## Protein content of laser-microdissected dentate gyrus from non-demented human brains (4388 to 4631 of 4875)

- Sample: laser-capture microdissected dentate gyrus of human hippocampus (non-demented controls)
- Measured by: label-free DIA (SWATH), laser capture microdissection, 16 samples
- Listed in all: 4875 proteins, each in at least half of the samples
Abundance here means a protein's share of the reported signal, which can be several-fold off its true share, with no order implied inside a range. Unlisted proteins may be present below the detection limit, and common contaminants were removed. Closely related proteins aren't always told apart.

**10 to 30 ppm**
- ACAP3, Arf-GAP with coiled-coil, ANK repeat and PH domain-containing protein 3 [Q96P50]
- AKAP10, A-kinase anchor protein 10, mitochondrial [O43572]
- ASB1, Ankyrin repeat and SOCS box protein 1 [Q9Y576]
- BABAM1, BRISC and BRCA1-A complex member 1 [Q9NWV8]
- BRD3, Bromodomain-containing protein 3 [Q15059]
- CCDC9, Coiled-coil domain-containing protein 9 [Q9Y3X0]
- CDH10, Cadherin-10 [Q9Y6N8]
- CDH4, Cadherin-4 [P55283]
- CHCHD2, Coiled-coil-helix-coiled-coil-helix domain-containing protein 2 [Q9Y6H1]
- COIL, Coilin [P38432]
- COMMD10, COMM domain-containing protein 10 [Q9Y6G5]
- DCAF5, DDB1- and CUL4-associated factor 5 [Q96JK2]
- DHX8, ATP-dependent RNA helicase DHX8 [Q14562]
- DNAJC2, DnaJ homolog subfamily C member 2 [Q99543]
- DYM, Dymeclin [Q7RTS9]
- GABRA4, Gamma-aminobutyric acid receptor subunit alpha-4 [P48169]
- GGT5, Glutathione hydrolase 5 proenzyme [P36269]
- GPT, Alanine aminotransferase 1 [P24298]
- HK3, Hexokinase-3 [P52790]
- HLA-A, HLA class I histocompatibility antigen, A alpha chain [P04439]
- MAP3K4, Mitogen-activated protein kinase kinase kinase 4 [Q9Y6R4]
- MARK3, MAP/microtubule affinity-regulating kinase 3 [P27448]
- MICU1, Calcium uptake protein 1, mitochondrial [Q9BPX6]
- MTMR10, Myotubularin-related protein 10 [Q9NXD2]
- NEBL, Nebulette [O76041]
- NME7, Nucleoside diphosphate kinase homolog 7 [Q9Y5B8]
- NR3C1, Glucocorticoid receptor [P04150]
- NRIP3, Nuclear receptor-interacting protein 3 [Q9NQ35]
- OTUD7B, OTU domain-containing protein 7B [Q6GQQ9]
- PBLD, Phenazine biosynthesis-like domain-containing protein [P30039]
- PLXNA2, Plexin-A2 [O75051]
- PMP2, Myelin P2 protein [P02689]
- POP1, Ribonucleases P/MRP protein subunit POP1 [Q99575]
- RFK, Riboflavin kinase [Q969G6]
- RIMBP2, RIMS-binding protein 2 [O15034]
- RNF2, E3 ubiquitin-protein ligase RING2 [Q99496]
- RPAP3, RNA polymerase II-associated protein 3 [Q9H6T3]
- RPP40, Ribonuclease P protein subunit p40 [O75818]
- RXRA/RXRB, Retinoic acid receptor RXR-alpha [P19793]
- SETD1A, Histone-lysine N-methyltransferase SETD1A [O15047]
- SLC35E1, Solute carrier family 35 member E1 [Q96K37]
- SMG8, Nonsense-mediated mRNA decay factor SMG8 [Q8ND04]
- SORBS2, Sorbin and SH3 domain-containing protein 2 [O94875]
- STK11, Serine/threonine-protein kinase STK11 [Q15831]
- TTC21B, Tetratricopeptide repeat protein 21B [Q7Z4L5]
- UGCG, Ceramide glucosyltransferase [Q16739]
- WAPL, Wings apart-like protein homolog [Q7Z5K2]
- ZBTB18, Zinc finger and BTB domain-containing protein 18 [Q99592]

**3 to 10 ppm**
- ABCB1, ATP-dependent translocase ABCB1 [P08183]
- ABCB10, ATP-binding cassette sub-family B member 10, mitochondrial [Q9NRK6]
- ABCD2, ATP-binding cassette sub-family D member 2 [Q9UBJ2]
- ABLIM3, Actin-binding LIM protein 3 [O94929]
- ACOT8, Acyl-coenzyme A thioesterase 8 [O14734]
- ADCY2, Adenylate cyclase type 2 [Q08462]
- AKAP8, A-kinase anchor protein 8 [O43823]
- AMPD3, AMP deaminase 3 [Q01432]
- ANAPC2, Anaphase-promoting complex subunit 2 [Q9UJX6]
- ANAPC5, Anaphase-promoting complex subunit 5 [Q9UJX4]
- ANAPC7, Anaphase-promoting complex subunit 7 [Q9UJX3]
- ANKRD28, Serine/threonine-protein phosphatase 6 regulatory ankyrin repeat subunit A [O15084]
- APLP2, Amyloid beta precursor like protein 2 [Q06481]
- ARFRP1, ADP-ribosylation factor-related protein 1 [Q13795]
- ARHGAP39, Rho GTPase-activating protein 39 [Q9C0H5]
- ARL15, ADP-ribosylation factor-like protein 15 [Q9NXU5]
- ARMC6, Armadillo repeat-containing protein 6 [Q6NXE6]
- ARMCX1, Armadillo repeat-containing X-linked protein 1 [Q9P291]
- ASB6, Ankyrin repeat and SOCS box protein 6 [Q9NWX5]
- ATPAF2, ATP synthase mitochondrial F1 complex assembly factor 2 [Q8N5M1]
- ATRN, Attractin [O75882]
- BAIAP3, BAI1-associated protein 3 [O94812]
- BCCIP, BRCA2 and CDKN1A-interacting protein [Q9P287]
- BID, BH3-interacting domain death agonist [P55957]
- BPTF, Nucleosome-remodeling factor subunit BPTF [Q12830]
- C17orf75, Protein Njmu-R1 [Q9HAS0]
- C3orf33, Protein C3orf33 [Q6P1S2]
- CARMIL2, Capping protein, Arp2/3 and myosin-I linker protein 2 [Q6F5E8]
- CCDC51, Mitochondrial potassium channel [Q96ER9]
- CCNT2, Cyclin-T2 [O60583]
- CD14, Monocyte differentiation antigen CD14 [P08571]
- CDC16, Cell division cycle protein 16 homolog [Q13042]
- CDC23, Cell division cycle protein 23 homolog [Q9UJX2]
- CDK16/CDK17, Cyclin-dependent kinase 16 [Q00536]
- CFAP410, Cilia- and flagella-associated protein 410 [O43822]
- CFB, Complement factor B [P00751]
- CHI3L1, Chitinase-3-like protein 1 [P36222]
- CHKB, Choline/ethanolamine kinase [Q9Y259]
- CHMP4B, Charged multivesicular body protein 4b [Q9H444]
- CNOT4, CCR4-NOT transcription complex subunit 4 [O95628]
- CNR1, Cannabinoid receptor 1 [P21554]
- COLGALT1, Procollagen galactosyltransferase 1 [Q8NBJ5]
- COQ9, Ubiquinone biosynthesis protein COQ9, mitochondrial [O75208]
- CPPED1, Serine/threonine-protein phosphatase CPPED1 [Q9BRF8]
- CSNK1G2, Casein kinase I isoform gamma-2 [P78368]
- CTSA, Lysosomal protective protein [P10619]
- CYTH1, Cytohesin-1 [Q15438]
- DAB2IP, Disabled homolog 2-interacting protein [Q5VWQ8]
- DAGLB, Diacylglycerol lipase-beta [Q8NCG7]
- DCAF11, DDB1- and CUL4-associated factor 11 [Q8TEB1]
- DCP2, m7GpppN-mRNA hydrolase [Q8IU60]
- DDX10, Probable ATP-dependent RNA helicase DDX10 [Q13206]
- DENND1A, DENN domain-containing protein 1A [Q8TEH3]
- DGKI, Diacylglycerol kinase iota [O75912]
- DHODH, Dihydroorotate dehydrogenase (quinone), mitochondrial [Q02127]
- DHRS1, Dehydrogenase/reductase SDR family member 1 [Q96LJ7]
- DICER1, Endoribonuclease Dicer [Q9UPY3]
- DIDO1, Death-inducer obliterator 1 [Q9BTC0]
- DLGAP3, Disks large-associated protein 3 [O95886]
- DNAJC19, Mitochondrial import inner membrane translocase subunit TIM14 [Q96DA6]
- EFL1, Elongation factor-like GTPase 1 [Q7Z2Z2]
- EVL, Ena/VASP-like protein [Q9UI08]
- EXOSC6, Exosome complex component MTR3 [Q5RKV6]
- FAM114A2, Protein FAM114A2 [Q9NRY5]
- FAM177A1, Protein FAM177A1 [Q8N128]
- FAM50A, Protein FAM50A [Q14320]
- FAR1, Fatty acyl-CoA reductase 1 [Q8WVX9]
- FGD4, FYVE, RhoGEF and PH domain-containing protein 4 [Q96M96]
- FMN2, Formin-2 [Q9NZ56]
- FN1, Fibronectin [P02751]
- FOXK2, Forkhead box protein K2 [Q01167]
- FTSJ3, pre-rRNA 2'-O-ribose RNA methyltransferase FTSJ3 [Q8IY81]
- FUT8, Alpha-(1,6)-fucosyltransferase [Q9BYC5]
- GBP1, Guanylate-binding protein 1 [P32455]
- GFPT1, Glutamine--fructose-6-phosphate aminotransferase [isomerizing] 1 [Q06210]
- GID8, Glucose-induced degradation protein 8 homolog [Q9NWU2]
- GK2, Glycerol kinase 2 [Q14410]
- GLIPR2, Golgi-associated plant pathogenesis-related protein 1 [Q9H4G4]
- GOLGA1, Golgin subfamily A member 1 [Q92805]
- GRAMD1A, Protein Aster-A [Q96CP6]
- GRIN2A, Glutamate receptor ionotropic, NMDA 2A [Q12879]
- GTF2E2, Transcription initiation factor IIE subunit beta [P29084]
- GTF2H1, General transcription factor IIH subunit 1 [P32780]
- HEATR3, HEAT repeat-containing protein 3 [Q7Z4Q2]
- HEMK2, Methyltransferase HEMK2 [Q9Y5N5]
- HHATL, Protein-cysteine N-palmitoyltransferase HHAT-like protein [Q9HCP6]
- HLA-DRA, HLA class II histocompatibility antigen, DR alpha chain [P01903]
- IFIT3, Interferon-induced protein with tetratricopeptide repeats 3 [O14879]
- INTS14, Integrator complex subunit 14 [Q96SY0]
- ITIH4, Inter-alpha-trypsin inhibitor heavy chain H4 [Q14624]
- ITSN2, Intersectin-2 [Q9NZM3]
- JUP, Junction plakoglobin [P14923]
- KCMF1, E3 ubiquitin-protein ligase KCMF1 [Q9P0J7]
- KCTD6, BTB/POZ domain-containing protein KCTD6 [Q8NC69]
- KNG1, Kininogen-1 [P01042]
- LIMK1, LIM domain kinase 1 [P53667]
- LOC122526780, Uncharacterized protein [A0A590UJ96]
- LRIG1, Leucine-rich repeats and immunoglobulin-like domains protein 1 [Q96JA1]
- LRRTM1, Leucine-rich repeat transmembrane neuronal protein 1 [Q86UE6]
- LSS, Lanosterol synthase [P48449]
- LUC7L2, Putative RNA-binding protein Luc7-like 2 [Q9Y383]
- MAGI1, Membrane-associated guanylate kinase, WW and PDZ domain-containing protein 1 [Q96QZ7]
- MAP9, Microtubule-associated protein 9 [Q49MG5]
- MARK4, MAP/microtubule affinity-regulating kinase 4 [Q96L34]
- MARS2, Methionine--tRNA ligase, mitochondrial [Q96GW9]
- MAU2, MAU2 chromatid cohesion factor homolog [Q9Y6X3]
- MCM4, DNA replication licensing factor MCM4 [P33991]
- MRPL17, Large ribosomal subunit protein bL17m [Q9NRX2]
- MRPL9, Large ribosomal subunit protein bL9m [Q9BYD2]
- MRPS25, Small ribosomal subunit protein mS25 [P82663]
- MRPS7, Small ribosomal subunit protein uS7m [Q9Y2R9]
- NDUFAF1, Complex I intermediate-associated protein 30, mitochondrial [Q9Y375]
- NES, Nestin [P48681]
- NOC4L, Nucleolar complex protein 4 homolog [Q9BVI4]
- NOSIP, Nitric oxide synthase-interacting protein [Q9Y314]
- NR3C2, Mineralocorticoid receptor [P08235]
- NUDT9, ADP-ribose pyrophosphatase, mitochondrial [Q9BW91]
- NUP35, Nucleoporin NUP35 [Q8NFH5]
- OS9, Protein OS-9 [Q13438]
- P4HTM, Transmembrane prolyl 4-hydroxylase [Q9NXG6]
- PAAF1, Proteasomal ATPase-associated factor 1 [Q9BRP4]
- PAXBP1, PAX3- and PAX7-binding protein 1 [Q9Y5B6]
- PBX1, Pre-B-cell leukemia transcription factor 1 [P40424]
- PCSK2, Neuroendocrine convertase 2 [P16519]
- PHAX, Phosphorylated adapter RNA export protein [Q9H814]
- PHKA2, Phosphorylase b kinase regulatory subunit alpha, liver isoform [P46019]
- PIAS1, E3 SUMO-protein ligase PIAS1 [O75925]
- PLA2G15, Lysosomal phospholipase A and acyltransferase [Q8NCC3]
- PNO1, RNA-binding protein PNO1 [Q9NRX1]
- PPP2R2C, Serine/threonine-protein phosphatase 2A 55 kDa regulatory subunit B gamma isoform [Q9Y2T4]
- PPWD1, Peptidylprolyl isomerase domain and WD repeat-containing protein 1 [Q96BP3]
- PRKG1, cGMP-dependent protein kinase 1 [Q13976]
- PTPRK, Receptor-type tyrosine-protein phosphatase kappa [Q15262]
- PXK, PX domain-containing protein kinase-like protein [Q7Z7A4]
- RAB29, Ras-related protein Rab-7L1 [O14966]
- RAP2C, Ras-related protein Rap-2c [Q9Y3L5]
- RASA3, Ras GTPase-activating protein 3 [Q14644]
- RASAL2, Ras GTPase-activating protein nGAP [Q9UJF2]
- RFC1, Replication factor C subunit 1 [P35251]
- RFC3, Replication factor C subunit 3 [P40938]
- RHOBTB3, Rho-related BTB domain-containing protein 3 [O94955]
- RLBP1, Retinaldehyde-binding protein 1 [P12271]
- RNF25, E3 ubiquitin-protein ligase RNF25 [Q96BH1]
- RNFT2, E3 ubiquitin-protein ligase RNFT2 [Q96EX2]
- RP2, Protein XRP2 [O75695]
- RRP1B, Ribosomal RNA processing protein 1 homolog B [Q14684]
- SAMD4B, Protein Smaug homolog 2 [Q5PRF9]
- SARAF, Store-operated calcium entry-associated regulatory factor [Q96BY9]
- SCIN, Scinderin [Q9Y6U3]
- SERGEF, Secretion-regulating guanine nucleotide exchange factor [Q9UGK8]
- SETMAR, Histone-lysine N-methyltransferase SETMAR [Q53H47]
- SGCD, Delta-sarcoglycan [Q92629]
- SGSH, N-sulphoglucosamine sulphohydrolase [P51688]
- SLC12A9, Solute carrier family 12 member 9 [Q9BXP2]
- SLC15A2, Solute carrier family 15 member 2 [Q16348]
- SLC38A7, Sodium-coupled neutral amino acid transporter 7 [Q9NVC3]
- SNAP23, Synaptosomal-associated protein 23 [O00161]
- SNX18, Sorting nexin-18 [Q96RF0]
- SOS1/SOS2, Son of sevenless homolog 1 [Q07889]
- SPAST, Spastin [Q9UBP0]
- SPECC1L, Cytospin-A [Q69YQ0]
- SRC, Proto-oncogene tyrosine-protein kinase Src [P12931]
- SREBF2, Sterol regulatory element-binding protein 2 [Q12772]
- SRPK1, SRSF protein kinase 1 [Q96SB4]
- ST6GALNAC5, Alpha-N-acetylgalactosaminide alpha-2,6-sialyltransferase 5 [Q9BVH7]
- STARD10, START domain-containing protein 10 [Q9Y365]
- SVIP, Small VCP/p97-interacting protein [Q8NHG7]
- TAF15, TATA-binding protein-associated factor 2N [Q92804]
- TAOK2, Serine/threonine-protein kinase TAO2 [Q9UL54]
- TBC1D10A, TBC1 domain family member 10A [Q9BXI6]
- TBC1D4, TBC1 domain family member 4 [O60343]
- TDRKH, Tudor and KH domain-containing protein [Q9Y2W6]
- TENM2, Teneurin-2 [Q9NT68]
- THOC7, THO complex subunit 7 [Q6I9Y2]
- TIAM2, Rho guanine nucleotide exchange factor TIAM2 [Q8IVF5]
- TMEM231, Transmembrane protein 231 [Q9H6L2]
- TMEM38A, Trimeric intracellular cation channel type A [Q9H6F2]
- TOR1AIP2, Torsin-1A-interacting protein 2 [Q8NFQ8]
- TRMT61A, tRNA (adenine(58)-N(1))-methyltransferase catalytic subunit TRMT61A [Q96FX7]
- TRPM3, Transient receptor potential cation channel subfamily M member 3 [Q9HCF6]
- TSC1, Hamartin [Q92574]
- TSC22D1, TSC22 domain family protein 1 [Q15714]
- TTC9, Tetratricopeptide repeat protein 9A [Q92623]
- TXNL4A, Thioredoxin-like protein 4A [P83876]
- TYMP, Thymidine phosphorylase [P19971]
- UNG, Uracil-DNA glycosylase [P13051]
- UNK, RING finger protein unkempt homolog [Q9C0B0]
- USP19, Ubiquitin carboxyl-terminal hydrolase 19 [O94966]
- UTP6, U3 small nucleolar RNA-associated protein 6 homolog [Q9NYH9]
- VGF, Neurosecretory protein VGF [O15240]
- VPS28, Vacuolar protein sorting-associated protein 28 homolog [Q9UK41]
- WDR81, WD repeat-containing protein 81 [Q562E7]
- YTHDF2, YTH domain-containing family protein 2 [Q9Y5A9]
- ZC3H7A, Zinc finger CCCH domain-containing protein 7A [Q8IWR0]
- ZNF346, Zinc finger protein 346 [Q9UL40]
- ZZEF1, Zinc finger ZZ-type and EF-hand domain-containing protein 1 [O43149]